## Abhd2 – Abhydrolase domain containing 2, acylglycerol lipase in Rattus norvegicus

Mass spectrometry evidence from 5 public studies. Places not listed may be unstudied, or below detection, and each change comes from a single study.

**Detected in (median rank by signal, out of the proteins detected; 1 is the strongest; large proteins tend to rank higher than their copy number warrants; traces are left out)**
primary hepatocytes | no. 730 of 2200 (1 study)
liver | no. 2700 of 4600 (3 studies, 2000 to 3100)

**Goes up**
lung tissue of rats | 3 h after oleic acid vs before treatment | 1.6x (n=3)
lung tissue of rats | 24 h after oleic acid vs before treatment | 1.5x (n=3)